Protein content of the hypothalamic arcuate nucleus of 12-week-old Holstein-Friesian bull calves (rows 1–252 of 4300)

The arcuate nucleus sits at the base of the hypothalamus beside the third ventricle and median eminence. It senses the body's metabolic state and relays it to the neurons that release gonadotropin-releasing hormone, which drives reproductive development. Dairy bull calves were raised on either a high or a moderate plane of nutrition from about 2 to 12 weeks of age, and arcuate tissue was taken at 12 weeks. This page pools calves from both diets to describe what the tissue contains.

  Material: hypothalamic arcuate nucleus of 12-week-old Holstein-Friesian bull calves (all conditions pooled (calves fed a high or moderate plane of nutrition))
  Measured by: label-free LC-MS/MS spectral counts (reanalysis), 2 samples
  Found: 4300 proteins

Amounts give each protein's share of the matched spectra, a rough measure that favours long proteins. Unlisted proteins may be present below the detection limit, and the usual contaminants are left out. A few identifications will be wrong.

Symbol	Description	Share (%)
VIM	Vimentin	1
GFAP	Glial fibrillary acidic protein	0.82
P81947	Tubulin alpha-1B chain	0.78
ACTB	Actin, cytoplasmic 1	0.71
TUBB2A	Tubulin beta chain	0.67
SPTAN1	Spectrin alpha chain, non-erythrocytic 1	0.63
SPTBN1	Spectrin beta chain	0.62
DPYSL2	Dihydropyrimidinase-related protein 2	0.54
AHNAK	AHNAK nucleoprotein	0.48
DYNC1H1	Cytoplasmic dynein 1 heavy chain 1	0.46
HSP90AA1	Heat shock protein HSP 90-alpha	0.46
ENO1	Alpha-enolase	0.42
PLEC	Plectin	0.41
ATP1A3	Sodium/potassium-transporting ATPase subunit alpha	0.38
GAPDH	Glyceraldehyde-3-phosphate dehydrogenase	0.37
MAP1B	Microtubule associated protein 1B	0.33
ANK2	Ankyrin 2	0.3
CKB	Creatine kinase B-type	0.3
YWHAE	14-3-3 protein epsilon	0.3
CLTC	Clathrin heavy chain 1	0.29
FLNA	Filamin A	0.28
MAP2	Microtubule-associated protein	0.27
TUBB4B	Tubulin beta-4B chain	0.27
ATP5F1B	ATP synthase F(1) complex catalytic subunit beta, mitochondrial	0.26
HSPA8	Heat shock cognate 71 kDa protein	0.26
EEF1A2	Elongation factor 1-alpha 2	0.24
ATP5F1A	ATP synthase F(1) complex subunit alpha, mitochondrial	0.23
MYH10	Myosin-10	0.23
MYH9	Myosin-9	0.22
HSPA5	Endoplasmic reticulum chaperone BiP	0.22
TLN1	Talin 1	0.22
PKM2	Pyruvate kinase	0.21
MACF1	Microtubule actin crosslinking factor 1	0.21
PDIA3	Protein disulfide-isomerase A3	0.2
HSPD1	60 kDa heat shock protein, mitochondrial	0.19
MAP1A	Microtubule associated protein 1A	0.19
ACTN4	Alpha-actinin-4	0.19
HSP90B1	Endoplasmin	0.19
DPYSL3	DPYSL3 protein	0.18
VCL	Vinculin	0.18
SCG2	Secretogranin-2	0.17
CALR	Calreticulin	0.17
NCAM1	Neural cell adhesion molecule 1	0.17
GNAI2	Guanine nucleotide-binding protein G(i) subunit alpha-2	0.17
AKAP12	A-kinase anchoring protein 12	0.17
ANXA6	Annexin A6	0.16
GDI1	Rab GDP dissociation inhibitor alpha	0.16
PGK1	Phosphoglycerate kinase 1	0.15
COL14A1	Collagen alpha-1(XIV) chain	0.15
HIST1H4D	Histone H4	0.15
VDAC1	Non-selective voltage-gated ion channel VDAC1	0.15
VCP	Transitional endoplasmic reticulum ATPase	0.14
LOC515823	Keratin, type II cytoskeletal 8	0.14
TF	Serotransferrin	0.14
CHGA	Chromogranin-A	0.14
TPI1	Triosephosphate isomerase	0.14
LMNA	Prelamin-A/C	0.13
FLNB	Filamin B	0.13
MAP4	Microtubule-associated protein 4	0.13
NUMA1	Nuclear mitotic apparatus protein 1	0.13
ACTC1	Actin, alpha cardiac muscle 1	0.13
PYGB	Glycogen phosphorylase, brain form	0.13
POMC	Pro-opiomelanocortin	0.13
STIP1	Stress-induced-phosphoprotein 1	0.13
ALDOC	Fructose-bisphosphate aldolase	0.12
EPB41L2	Protein 4.1	0.12
PRDX6	Peroxiredoxin-6	0.12
KRT19	Keratin, type I cytoskeletal 19	0.12
DDAH1	N(G),N(G)-dimethylarginine dimethylaminohydrolase 1	0.12
DST	Dystonin	0.12
NPEPPS	Aminopeptidase	0.12
ACO2	Aconitate hydratase, mitochondrial	0.12
ANXA2	Annexin A2	0.12
PDIA4	Protein disulfide-isomerase A4	0.12
STXBP1	Syntaxin-binding protein 1	0.11
MAP6	Microtubule associated protein 6	0.11
KTN1	Kinectin 1	0.11
IQGAP1	Ras GTPase-activating-like protein IQGAP1	0.11
HSPA9	Stress-70 protein, mitochondrial	0.11
CCT8	T-complex protein 1 subunit theta	0.11
RPS27A	Ubiquitin-ribosomal protein eS31 fusion protein	0.11
CA3	Carbonic anhydrase 3	0.11
HSPB1	Heat shock protein beta-1	0.11
C3	Complement C3	0.11
CFL1	Cofilin-1	0.11
PARK7	Parkinson disease protein 7 homolog	0.11
HSPA1A	Heat shock 70 kDa protein 1A	0.11
AP2B1	AP-1 complex subunit beta-1	0.11
ALDOA	Fructose-bisphosphate aldolase	0.11
UBA1	Ubiquitin-like modifier-activating enzyme 1	0.11
GPI	Glucose-6-phosphate isomerase	0.11
HSP90AB1	Heat shock protein HSP 90-beta	0.11
GSTM3	Glutathione S-transferase	0.11
NEFM	Neurofilament medium polypeptide	0.1
ATP1A1	Sodium/potassium-transporting ATPase subunit alpha-1	0.1
TUBB3	Tubulin beta-3 chain	0.1
P4HB	Protein disulfide-isomerase	0.1
EPB41L3	Protein 4.1	0.1
H2BC3	Histone H2B	0.1
PPIA	Peptidyl-prolyl cis-trans isomerase A	0.1
DNM1	Dynamin-1	0.1
ACLY	ATP-citrate synthase	0.1
EPB41L1	Erythrocyte membrane protein band 4.1 like 1	0.1
CRYM	Ketimine reductase mu-crystallin	0.1
ALDH1A1	Aldehyde dehydrogenase 1A1	0.1
LDHB	L-lactate dehydrogenase B chain	0.1
EEF2	Elongation factor 2	0.1
MDH2	Malate dehydrogenase, mitochondrial	0.1
NEFL	Neurofilament light polypeptide	0.1
AP2A1	AP-2 complex subunit alpha	0.099
CAND1	Cullin-associated NEDD8-dissociated protein 1	0.098
ATP6V1A	V-type proton ATPase catalytic subunit A	0.098
ATP2B4	Plasma membrane calcium-transporting ATPase 4	0.098
DCTN1	Dynactin subunit 1	0.098
SYN1	Synapsin-1	0.098
GSTM1	Glutathione S-transferase Mu 1	0.098
GDI2	Rab GDP dissociation inhibitor beta	0.097
GNAO1	Guanine nucleotide-binding protein G(o) subunit alpha	0.097
MSN	Moesin	0.097
HNRNPM	Heterogeneous nuclear ribonucleoprotein M	0.097
HYOU1	Hypoxia up-regulated protein 1	0.097
HSPA4	Heat shock 70 kDa protein 4	0.096
LRP1	Prolow-density lipoprotein receptor-related protein 1	0.095
H2AC20	Histone H2A type 2-C	0.094
MARCKS	Myristoylated alanine-rich C-kinase substrate	0.094
HNRNPK	Heterogeneous nuclear ribonucleoprotein K	0.094
UTRN	Utrophin	0.094
FASN	Fatty acid synthase	0.093
YWHAZ	14-3-3 protein zeta/delta	0.093
NSF	Vesicle-fusing ATPase	0.093
TCP1	T-complex protein 1 subunit alpha	0.092
TUFM	Elongation factor Tu, mitochondrial	0.092
MYH11	Myosin-11	0.092
SYNM	Synemin	0.092
CNTN1	Contactin-1	0.091
HADHA	enoyl-CoA hydratase	0.091
HNRNPA2B1	Heterogeneous nuclear ribonucleoproteins A2/B1	0.091
KIF5C	Kinesin-like protein	0.09
GLUD1	Glutamate dehydrogenase 1, mitochondrial	0.09
CKAP5	Cytoskeleton-associated protein 5	0.09
CNP	2',3'-cyclic-nucleotide 3'-phosphodiesterase	0.089
NDUFS1	NADH-ubiquinone oxidoreductase 75 kDa subunit, mitochondrial	0.089
RTN4	Reticulon	0.089
TLN2	Talin 2	0.089
RTN1	Reticulon	0.089
CRMP1	Dihydropyrimidinase-related protein 1	0.088
VDAC2	Non-selective voltage-gated ion channel VDAC2	0.088
WDR1	WD repeat-containing protein 1	0.088
GNB1	Guanine nucleotide-binding protein G(I)/G(S)/G(T) subunit beta-1	0.088
PEBP1	Phosphatidylethanolamine-binding protein 1	0.088
SYT1	Synaptotagmin-1	0.085
ATP6V1B2	V-type proton ATPase subunit B, brain isoform	0.085
L1CAM	Neural cell adhesion molecule L1	0.084
IMMT	MICOS complex subunit MIC60	0.084
EEA1	Early endosome antigen 1	0.084
FLNC	Filamin C	0.084
BASP1	Brain acid soluble protein 1	0.084
OGDH	2-oxoglutarate dehydrogenase complex component E1	0.083
CCT3	T-complex protein 1 subunit gamma	0.083
ANK3	Ankyrin 3	0.082
RRBP1	Ribosome binding protein 1	0.082
ALDH2	Aldehyde dehydrogenase, mitochondrial	0.081
SOD1	Superoxide dismutase [Cu-Zn]	0.081
CTNNB1	Catenin beta-1	0.081
PRDX1	Peroxiredoxin-1	0.081
MAPK1	Mitogen-activated protein kinase 1	0.081
CCT5	T-complex protein 1 subunit epsilon	0.081
KIF21A	Kinesin-like protein KIF21A	0.081
LMNB1	Lamin-B1	0.081
SLC25A5	ADP/ATP translocase 2	0.079
PC	Pyruvate carboxylase, mitochondrial	0.078
PGAM1	Phosphoglycerate mutase 1	0.078
UQCRC1	Cytochrome b-c1 complex subunit 1, mitochondrial	0.078
LAP3	Cytosol aminopeptidase	0.077
ACTN1	Alpha-actinin-1	0.077
MYH14	Myosin heavy chain 14	0.077
LRPPRC	Leucine-rich PPR motif-containing protein, mitochondrial	0.077
A2M	Alpha-2-macroglobulin	0.076
A0A3Q1M3L6	Ig-like domain-containing protein	0.076
TPR	Nucleoprotein TPR	0.076
OPA1	Dynamin-like GTPase OPA1, mitochondrial	0.076
DHX9	ATP-dependent RNA helicase A	0.076
COPA	Coatomer subunit alpha	0.076
FGA	Fibrinogen alpha chain	0.075
CANX	Calnexin	0.075
MDH1	Malate dehydrogenase, cytoplasmic	0.075
TAGLN	Transgelin	0.075
TPM1	Tropomyosin alpha-1 chain	0.075
HSPH1	Heat shock protein 105 kDa	0.075
LMNB2	Lamin-B2	0.074
USP9X	ubiquitinyl hydrolase 1	0.074
CCT2	T-complex protein 1 subunit beta	0.074
CALM	Calmodulin	0.073
CTNNA2	Catenin alpha-2	0.073
SUCLA2	Succinate--CoA ligase [ADP-forming] subunit beta, mitochondrial	0.072
CCT6A	T-complex protein 1 subunit zeta	0.072
GPD2	Glycerol-3-phosphate dehydrogenase, mitochondrial	0.072
GOLGB1	Golgin B1	0.072
GANAB	Neutral alpha-glucosidase AB	0.072
GNG2	Guanine nucleotide-binding protein G(I)/G(S)/G(O) subunit gamma-2	0.072
GSN	Gelsolin	0.072
PFKL	ATP-dependent 6-phosphofructokinase, liver type	0.071
ATP1A2	Sodium/potassium-transporting ATPase subunit alpha-2	0.071
ATIC	Bifunctional purine biosynthesis protein ATIC	0.071
ANXA5	Annexin A5	0.071
DMXL2	Dmx like 2	0.071
SLC1A3	Excitatory amino acid transporter 1	0.071
CADPS	Calcium dependent secretion activator	0.07
NFASC	Neurofascin	0.07
EPRS1	Bifunctional glutamate/proline--tRNA ligase	0.07
UCHL1	Ubiquitin carboxyl-terminal hydrolase isozyme L1	0.07
FKBP4	Peptidyl-prolyl cis-trans isomerase FKBP4	0.07
SNAP25	Synaptosomal-associated protein 25	0.07
MYO5A	Unconventional myosin-Va	0.07
TNC	Tenascin	0.07
DDX17	RNA helicase	0.069
RPN1	Dolichyl-diphosphooligosaccharide--protein glycosyltransferase subunit 1	0.069
ANXA1	Annexin A1	0.069
HUWE1	E3 ubiquitin-protein ligase HUWE1	0.069
IDH3A	Isocitrate dehydrogenase [NAD] subunit alpha, mitochondrial	0.069
IPO5	Importin 5	0.069
AP3B2	AP-3 complex subunit beta	0.069
PTPRZ1	Receptor-type tyrosine-protein phosphatase zeta	0.069
HADHB	Trifunctional enzyme subunit beta, mitochondrial	0.068
NRCAM	Neuronal cell adhesion molecule	0.068
YWHAQ	14-3-3 protein theta	0.068
INA	Alpha-internexin	0.068
CACNA2D1	Calcium voltage-gated channel auxiliary subunit alpha2delta 1	0.067
NES	Nestin	0.067
PCCA	Propionyl-CoA carboxylase alpha chain, mitochondrial	0.066
HNRNPR	Heteroous nuclear ribonucleoprotein R	0.066
PDCD6IP	Programmed cell death 6-interacting protein	0.066
MATR3	Matrin 3	0.066
SEPTIN9	Septin 9	0.066
AHCY	Adenosylhomocysteinase	0.066
DPYSL5	Dihydropyrimidinase-related protein 5	0.066
GOT1	Aspartate aminotransferase, cytoplasmic	0.065
PSMC2	26S proteasome regulatory subunit 7	0.065
AKR1A1	Aldo-keto reductase family 1 member A1	0.065
PPIB	Peptidyl-prolyl cis-trans isomerase B	0.065
CPE	Carboxypeptidase E	0.065
PYGL	Glycogen phosphorylase, liver form	0.065
PPP2R1A	Serine/threonine-protein phosphatase 2A 65 kDa regulatory subunit A alpha isoform	0.065
AVP	Vasopressin-neurophysin 2-copeptin	0.064
PLP1	Myelin proteolipid protein	0.064
DNM1L	Dynamin-1-like protein	0.064
CAP1	Adenylyl cyclase-associated protein 1	0.064
DDX1	ATP-dependent RNA helicase DDX1	0.064
GSTP1	Glutathione S-transferase P	0.063
NNT	NAD(P) transhydrogenase, mitochondrial	0.063
TOMM70	Mitochondrial import receptor subunit TOM70	0.063
IGL@	IGL@ protein	0.063

Vimentin and glial fibrillary acidic protein lead the list, which fits a region rich in astrocytes and in the vimentin-positive tanycytes that line the third ventricle. Neuronal cytoskeletal and neuroendocrine proteins such as DPYSL2, MAP2, NCAM1 and secretogranin-2 are also prominent. Values are each protein's share of all spectra rather than absolute amounts, and counting spectra tends to favour very long proteins such as AHNAK, plectin and dynein heavy chain.